Title: Uroporphyrinogen-III synthase (HEM4), Saccharomyces cerevisiae

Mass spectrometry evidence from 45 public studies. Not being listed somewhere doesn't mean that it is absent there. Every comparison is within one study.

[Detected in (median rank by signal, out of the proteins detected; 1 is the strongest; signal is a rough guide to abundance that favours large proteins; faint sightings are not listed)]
- cultured cells | no. 1900 of 3700 (41 studies, middle half 1700 to 2300)
- meiotic cells | no. 1700 of 2600 (1 study)

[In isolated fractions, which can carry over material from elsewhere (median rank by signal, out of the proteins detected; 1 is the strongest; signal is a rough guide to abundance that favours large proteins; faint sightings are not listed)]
- cultured cells, 24,000 g pellet | no. 190 of 3400 (1 study)
- cultured cells, cytosol | no. 760 of 2600 (1 study)

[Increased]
- Saccharomyces cerevisiae chemostat cultures at dilution rate 0.2 per hour | nitrogen limitation (C/N 50) vs carbon limitation | 1.4× (n=2)

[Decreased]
- soluble fraction of Saccharomyces cerevisiae cultures | 46 °C for 10 min vs 25 °C | 4.2× (n=3)
- soluble fraction of Saccharomyces cerevisiae cultures | 46 °C for 30 min vs 25 °C | quantified only in 25 °C (n=3)
- Saccharomyces cerevisiae cells | 42 °C for 60 min vs 25 °C, Hsf1-depleted Msn2/4-deleted cells | quantified only in Mutant soluble 25C (n=3)
- Saccharomyces cerevisiae cells | Hsf1 depletion with Msn2/Msn4 deletion vs wild type, at 42 °C for 60 min | quantified only in WT soluble 42C (n=3)

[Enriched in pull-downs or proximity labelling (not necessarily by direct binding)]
- anti-GFP pull-downs from rapamycin-treated Saccharomyces cerevisiae cells | eGFP-Atg8 pull-down (wild-type Ede1) vs untagged control | quantified only in Atg8 with Ede1 (n=4)
- anti-GFP pull-downs from rapamycin-treated Saccharomyces cerevisiae cells | eGFP-Atg8 pull-down (Ede1 AIM mutant) vs untagged control | quantified only in Atg8 with Ede1 AIM mutant (n=4)
- anti-GFP pull-downs from rapamycin-treated Saccharomyces cerevisiae cells | eGFP-Atg8 pull-down vs untagged control | 6.6× (n=4)